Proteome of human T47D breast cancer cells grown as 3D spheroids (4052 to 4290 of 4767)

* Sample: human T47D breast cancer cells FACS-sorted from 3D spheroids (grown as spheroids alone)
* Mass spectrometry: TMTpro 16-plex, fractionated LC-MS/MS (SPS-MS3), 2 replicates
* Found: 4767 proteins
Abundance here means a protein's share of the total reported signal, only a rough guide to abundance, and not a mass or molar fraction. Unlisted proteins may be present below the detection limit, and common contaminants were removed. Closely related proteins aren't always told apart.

Junction-mediating and -regulatory protein (JMY): 9.6 ppm; Nucleobindin-2 (NUCB2): 9.6 ppm; Retrotransposon Gag-like protein 8C (RTL8C): 9.6 ppm; Phosphatidylinositol 4-kinase type 2-alpha (PI4K2A): 9.6 ppm; Small ribosomal subunit protein uS15m (MRPS15): 9.6 ppm; Chromodomain-helicase-DNA-binding protein 1-like (CHD1L): 9.6 ppm; Tubulin--tyrosine ligase (TTL): 9.6 ppm; Ubiquitin carboxyl-terminal hydrolase 25 (USP25): 9.6 ppm; N-acetyltaurine hydrolase (PTER): 9.6 ppm; Ral GTPase-activating protein subunit beta (RALGAPB): 9.6 ppm; eEF1A lysine and N-terminal methyltransferase (METTL13): 9.6 ppm; Integrator complex subunit 2 (INTS2): 9.5 ppm; DDB1- and CUL4-associated factor 10 (DCAF10): 9.5 ppm; Mitochondrial import inner membrane translocase subunit TIM14 (DNAJC19): 9.5 ppm; Translation machinery-associated protein 16 (TMA16): 9.4 ppm; Intraflagellar transport protein 56 (IFT56): 9.4 ppm; Intraflagellar transport protein 25 homolog (IFT25): 9.4 ppm; Glutamate-rich protein 1 (ERICH1): 9.4 ppm; DNA-directed RNA polymerases I, II, and III subunit RPABC2 (POLR2F): 9.4 ppm; Tumor necrosis factor alpha-induced protein 8 (TNFAIP8): 9.3 ppm; EARP and GARP complex-interacting protein 1 (EIPR1): 9.3 ppm; Abasic site processing protein HMCES (HMCES): 9.3 ppm; Bromodomain adjacent to zinc finger domain protein 1A (BAZ1A): 9.3 ppm; DNA mismatch repair protein Msh3 (MSH3): 9.3 ppm; Cyclic AMP-dependent transcription factor ATF-1 (ATF1): 9.3 ppm; Myeloid differentiation primary response protein MyD88 (MYD88): 9.3 ppm; Protein-associating with the carboxyl-terminal domain of ezrin (SCYL3): 9.3 ppm; Cotranscriptional regulator ARB2A (ARB2A): 9.2 ppm; G-protein-signaling modulator 1 (GPSM1): 9.2 ppm; Zinc finger MYM-type protein 3 (ZMYM3): 9.2 ppm.
Membrane-associated progesterone receptor component 2 (PGRMC2): 9.2 ppm; Nucleoside diphosphate kinase homolog 7 (NME7): 9.2 ppm; WASH complex subunit 2C (WASHC2C): 9.2 ppm; Caspase-9 (CASP9): 9.2 ppm; Integrator complex subunit 6 (INTS6): 9.2 ppm; Phosphatidylinositol 4-kinase type 2-beta (PI4K2B): 9.2 ppm; Merlin (NF2): 9.2 ppm; Protein NEDD1 (NEDD1): 9.2 ppm; Protein yippee-like 5 (YPEL5): 9.2 ppm; Rab proteins geranylgeranyltransferase component A 1 (CHM): 9.1 ppm; Ras-related protein Rab-23 (RAB23): 9.1 ppm; CDK5 regulatory subunit-associated protein 2 (CDK5RAP2): 9.1 ppm; Lipoma-preferred partner (LPP): 9.1 ppm; Ribosome quality control complex subunit TCF25 (TCF25): 9.1 ppm; Mediator of RNA polymerase II transcription subunit 13-like (MED13L): 9.1 ppm; Proteasome maturation protein (POMP): 9.1 ppm; Prolyl 3-hydroxylase 3 (P3H3): 9.1 ppm; Maspardin (SPG21): 9 ppm; Histone PARylation factor 1 (HPF1): 9 ppm; Calcineurin-binding protein cabin-1 (CABIN1): 9 ppm; Zinc finger MYM-type protein 2 (ZMYM2): 9 ppm; E3 ubiquitin-protein ligase KCMF1 (KCMF1): 9 ppm; Unconventional myosin-XVIIIb (MYO18B): 9 ppm; Transmembrane protein 184B (TMEM184B): 8.9 ppm; Polyhomeotic-like protein 2 (PHC2): 8.9 ppm; Lysyl oxidase homolog 2 (LOXL2): 8.9 ppm; DDB1- and CUL4-associated factor 11 (DCAF11): 8.9 ppm; Probable ATP-dependent RNA helicase DHX34 (DHX34): 8.9 ppm; NADH dehydrogenase [ubiquinone] iron-sulfur protein 6, mitochondrial (NDUFS6): 8.9 ppm; Interleukin-6 receptor subunit beta (IL6ST): 8.9 ppm.
R3H domain-containing protein 1 (R3HDM1): 8.8 ppm; Beta-1,3-galactosyltransferase 6 (B3GALT6): 8.8 ppm; Signal-induced proliferation-associated protein 1 (SIPA1): 8.8 ppm; Myocyte-specific enhancer factor 2D (MEF2D): 8.8 ppm; NAD-capped RNA hydrolase NUDT12 (NUDT12): 8.8 ppm; Glycerol kinase (GK): 8.8 ppm; Diacylglycerol kinase alpha (DGKA): 8.7 ppm; Integrator complex subunit 5 (INTS5): 8.7 ppm; Trimethylguanosine synthase (TGS1): 8.7 ppm; Nebulette (NEBL): 8.6 ppm; Large ribosomal subunit protein bL33m (MRPL33): 8.6 ppm; Methionine--tRNA ligase, mitochondrial (MARS2): 8.6 ppm; Voltage-dependent L-type calcium channel subunit beta-3 (CACNB3): 8.6 ppm; Chromosome transmission fidelity protein 18 homolog (CHTF18): 8.6 ppm; E3 SUMO-protein ligase CBX4 (CBX4): 8.6 ppm; Coiled-coil domain-containing protein 186 (CCDC186): 8.6 ppm; NOP protein chaperone 1 (NOPCHAP1): 8.5 ppm; Centrosomal protein of 44 kDa (CEP44): 8.5 ppm; H(+)/Cl(-) exchange transporter 7 (CLCN7): 8.5 ppm; Ribosomal protein S6 kinase alpha-4 (RPS6KA4): 8.5 ppm; KH homology domain-containing protein 4 (KHDC4): 8.5 ppm; ATP-dependent DNA helicase DDX31 (DDX31): 8.5 ppm; ATP synthase subunit s, mitochondrial (DMAC2L): 8.5 ppm; CD81 antigen (CD81): 8.5 ppm; Mitotic interactor and substrate of PLK1 (MISP): 8.4 ppm; Telomeric repeat-binding factor 2 (TERF2): 8.4 ppm; Ras and Rab interactor 1 (RIN1): 8.4 ppm; Retinitis pigmentosa 9 protein (RP9): 8.4 ppm; Protein YIPF4 (YIPF4): 8.4 ppm; Bis(5'-adenosyl)-triphosphatase ENPP4 (ENPP4): 8.3 ppm.
Lysine-specific demethylase 4A (KDM4A): 8.3 ppm; Interferon-induced very large GTPase 1 (GVINP1): 8.3 ppm; Actin filament-associated protein 1-like 2 (AFAP1L2): 8.2 ppm; GH3 domain-containing protein (GHDC): 8.2 ppm; Histone deacetylase 3 (HDAC3): 8.2 ppm; Methenyltetrahydrofolate synthase domain-containing protein (MTHFSD): 8.2 ppm; LisH domain-containing protein ARMC9 (ARMC9): 8.2 ppm; Anaphase-promoting complex subunit 4 (ANAPC4): 8.2 ppm; GTPase KRas (KRAS): 8.2 ppm; tRNA-dihydrouridine(47) synthase [NAD(P)(+)]-like (DUS3L): 8.2 ppm; Nuclear transcription factor Y subunit beta (NFYB): 8.2 ppm; E3 ubiquitin-protein ligase MIB1 (MIB1): 8.2 ppm; Nuclear receptor 2C2-associated protein (NR2C2AP): 8.2 ppm; Rab-like protein 3 (RABL3): 8.2 ppm; Charged multivesicular body protein 4c (CHMP4C): 8.1 ppm; Lactadherin (MFGE8): 8.1 ppm; Large ribosomal subunit protein mL55 (MRPL55): 8.1 ppm; Biotin--protein ligase (HLCS): 8.1 ppm; Oxidoreductase NAD-binding domain-containing protein 1 (OXNAD1): 8.1 ppm; tRNA (cytidine(32)/guanosine(34)-2'-O)-methyltransferase (FTSJ1): 8.1 ppm; WD repeat-containing protein 74 (WDR74): 8 ppm; Neugrin (NGRN): 8 ppm; Interleukin-1 receptor-associated kinase 4 (IRAK4): 8 ppm; HEAT repeat-containing protein 6 (HEATR6): 8 ppm; Ubiquilin-4 (UBQLN4): 8 ppm; DnaJ homolog subfamily C member 21 (DNAJC21): 7.9 ppm; Protein FAM107B (FAM107B): 7.9 ppm; Kinesin-like protein KIF23 (KIF23): 7.9 ppm; Ankyrin repeat domain-containing protein 27 (ANKRD27): 7.9 ppm; Interferon-induced helicase C domain-containing protein 1 (IFIH1): 7.9 ppm.
LIM and calponin homology domains-containing protein 1 (LIMCH1): 7.9 ppm; OTU domain-containing protein 7B (OTUD7B): 7.9 ppm; Protein mono-ADP-ribosyltransferase PARP12 (PARP12): 7.9 ppm; Protein IMPACT (IMPACT): 7.9 ppm; Coiled-coil domain-containing protein 137 (CCDC137): 7.8 ppm; Zinc finger HIT domain-containing protein 2 (ZNHIT2): 7.8 ppm; Peptide chain release factor 1, mitochondrial (MTRF1): 7.8 ppm; NADP-dependent malic enzyme, mitochondrial (ME3): 7.8 ppm; Muscleblind-like protein 1 (MBNL1): 7.8 ppm; Sorcin (SRI): 7.7 ppm; DNA polymerase subunit gamma-1 (POLG): 7.7 ppm; (3R)-3-hydroxyacyl-CoA dehydrogenase (HSD17B8): 7.7 ppm; mRNA (2'-O-methyladenosine-N(6)-)-methyltransferase (PCIF1): 7.7 ppm; G2 and S phase-expressed protein 1 (GTSE1): 7.7 ppm; NEDD4-binding protein 1 (N4BP1): 7.7 ppm; Peroxidasin homolog (PXDN): 7.6 ppm; Galactose-1-phosphate uridylyltransferase (GALT): 7.6 ppm; 5-cytosine rRNA methyltransferase NSUN4 (NSUN4): 7.6 ppm; LIM domain-containing protein ajuba (AJUBA): 7.6 ppm; Phosphatidylinositol 4-phosphate 3-kinase C2 domain-containing subunit beta (PIK3C2B): 7.6 ppm; Ribosomal RNA-processing protein 8 (RRP8): 7.6 ppm; Caspase-4 (CASP4): 7.6 ppm; Cip1-interacting zinc finger protein (CIZ1): 7.6 ppm; Putative coiled-coil-helix-coiled-coil-helix domain-containing protein CHCHD2P9, mitochondrial (CHCHD2P9): 7.6 ppm; Choline/ethanolamine kinase (CHKB): 7.6 ppm; Peptidyl-prolyl cis-trans isomerase FKBP14 (FKBP14): 7.6 ppm; Small ribosomal subunit protein uS3m (MRPS24): 7.5 ppm; Cell growth-regulating nucleolar protein (LYAR): 7.5 ppm; Protein TANC1 (TANC1): 7.5 ppm; Zinc finger protein 217 (ZNF217): 7.5 ppm.
Oxysterol-binding protein-related protein 8 (OSBPL8): 7.5 ppm; Trinucleotide repeat-containing gene 6B protein (TNRC6B): 7.5 ppm; Integrator complex subunit 11 (INTS11): 7.5 ppm; Fibronectin type III and SPRY domain-containing protein 1 (FSD1): 7.5 ppm; Ubiquitin thioesterase otulin (OTULIN): 7.5 ppm; NADH dehydrogenase [ubiquinone] flavoprotein 2, mitochondrial (NDUFV2): 7.5 ppm; Mucin-5B (MUC5B): 7.5 ppm; OTU domain-containing protein 4 (OTUD4): 7.4 ppm; Protein YIPF6 (YIPF6): 7.4 ppm; TBC1 domain family member 24 (TBC1D24): 7.4 ppm; NK-tumor recognition protein (NKTR): 7.4 ppm; NF-kappa-B-repressing factor (NKRF): 7.4 ppm; ADP-ribosylation factor-like protein 6 (ARL6): 7.4 ppm; CD276 antigen (CD276): 7.4 ppm; Periphilin-1 (PPHLN1): 7.4 ppm; WD repeat domain phosphoinositide-interacting protein 3 (WDR45B): 7.4 ppm; Ubiquitin-like modifier-activating enzyme 7 (UBA7): 7.3 ppm; Immunoglobulin lambda-like polypeptide 1 (IGLL1): 7.3 ppm; Autophagy-related protein 101 (ATG101): 7.3 ppm; Cyclin-A2 (CCNA2): 7.3 ppm; Echinoderm microtubule-associated protein-like 3 (EML3): 7.3 ppm; Chromodomain-helicase-DNA-binding protein 1 (CHD1): 7.3 ppm; Katanin p80 WD40 repeat-containing subunit B1 (KATNB1): 7.2 ppm; Gamma-tubulin complex component 4 (TUBGCP4): 7.2 ppm; Pleckstrin homology domain-containing family A member 2 (PLEKHA2): 7.1 ppm; Synaptojanin-1 (SYNJ1): 7.1 ppm; Pentatricopeptide repeat-containing protein 1, mitochondrial (PTCD1): 7.1 ppm; Arf-GAP with coiled-coil, ANK repeat and PH domain-containing protein 3 (ACAP3): 7.1 ppm; High mobility group protein 20A (HMG20A): 7.1 ppm; Syncoilin (SYNC): 7.1 ppm.
RBBP8 N-terminal-like protein (RBBP8NL): 7.1 ppm; Enoyl-[acyl-carrier-protein] reductase, mitochondrial (MECR): 7.1 ppm; Vacuolar protein sorting-associated protein 72 homolog (VPS72): 7.1 ppm; Exportin-4 (XPO4): 7 ppm; Zinc finger protein 148 (ZNF148): 7 ppm; Tensin-4 (TNS4): 7 ppm; Mediator of RNA polymerase II transcription subunit 24 (MED24): 7 ppm; ATPase family AAA domain-containing protein 3A (ATAD3A): 7 ppm; Mediator of RNA polymerase II transcription subunit 27 (MED27): 7 ppm; Grainyhead-like protein 2 homolog (GRHL2): 7 ppm; Transcription initiation factor IIE subunit beta (GTF2E2): 7 ppm; Y-box-binding protein 2 (YBX2): 7 ppm; Alpha-tocopherol transfer protein-like (TTPAL): 7 ppm; Centrosomal protein of 55 kDa (CEP55): 7 ppm; PAXIP1-associated glutamate-rich protein 1 (PAGR1): 6.9 ppm; Lysosomal cobalamin transport escort protein LMBD1 (LMBRD1): 6.9 ppm; Protein FAM118B (FAM118B): 6.9 ppm; Regulator of MON1-CCZ1 complex (RMC1): 6.9 ppm; Melanotransferrin (MELTF): 6.9 ppm; Mitogen-activated protein kinase kinase kinase kinase 3 (MAP4K3): 6.8 ppm; N-acylethanolamine-hydrolyzing acid amidase (NAAA): 6.8 ppm; E3 ubiquitin-protein ligase XIAP (XIAP): 6.8 ppm; PAX3- and PAX7-binding protein 1 (PAXBP1): 6.8 ppm; DDB1- and CUL4-associated factor 6 (DCAF6): 6.8 ppm; E3 ubiquitin-protein ligase ZFP91 (ZFP91): 6.8 ppm; Ribonuclease P protein subunit p25 (RPP25): 6.8 ppm; Oxaloacetate tautomerase FAHD2A, mitochondrial (FAHD2A): 6.8 ppm; COMM domain-containing protein 7 (COMMD7): 6.8 ppm; HEAT repeat-containing protein 1 (HEATR1): 6.8 ppm; Tetratricopeptide repeat protein 17 (TTC17): 6.8 ppm.
Nuclear speckle splicing regulatory protein 1 (NSRP1): 6.8 ppm; U4/U6.U5 small nuclear ribonucleoprotein 27 kDa protein (SNRNP27): 6.8 ppm; Vacuolar ATPase assembly protein VMA22 (VMA22): 6.7 ppm; Syntaxin-3 (STX3): 6.7 ppm; TGF-beta receptor type-2 (TGFBR2): 6.7 ppm; Coiled-coil domain-containing protein 43 (CCDC43): 6.7 ppm; Protein unc-13 homolog B (UNC13B): 6.7 ppm; Arylsulfatase B (ARSB): 6.7 ppm; FAD-linked sulfhydryl oxidase ALR (GFER): 6.7 ppm; 2'-5'-oligoadenylate synthase 2 (OAS2): 6.6 ppm; Cytosolic endo-beta-N-acetylglucosaminidase (ENGASE): 6.6 ppm; Torsin-1A-interacting protein 1 (TOR1AIP1): 6.6 ppm; Tyrosyl-DNA phosphodiesterase 2 (TDP2): 6.6 ppm; Disintegrin and metalloproteinase domain-containing protein 10 (ADAM10): 6.6 ppm; Putative ATP-dependent RNA helicase DHX57 (DHX57): 6.6 ppm; PDZ and LIM domain protein 2 (PDLIM2): 6.6 ppm; UV-stimulated scaffold protein A (UVSSA): 6.6 ppm; Large ribosomal subunit protein bL35m (MRPL35): 6.6 ppm; Roquin-2 (RC3H2): 6.5 ppm; Histone acetyltransferase KAT8 (KAT8): 6.5 ppm; Multidrug resistance-associated protein 1 (ABCC1): 6.5 ppm; PMS1 protein homolog 1 (PMS1): 6.5 ppm; Histone deacetylase complex subunit SAP130 (SAP130): 6.5 ppm; Plastin-2 (LCP1): 6.5 ppm; UBX domain-containing protein 4 (UBXN4): 6.5 ppm; E3 ubiquitin-protein ligase HERC2 (HERC2): 6.5 ppm; Transmembrane protein 87A (TMEM87A): 6.5 ppm; Mitogen-activated protein kinase kinase kinase kinase 2 (MAP4K2): 6.4 ppm; Zinc finger protein 346 (ZNF346): 6.4 ppm.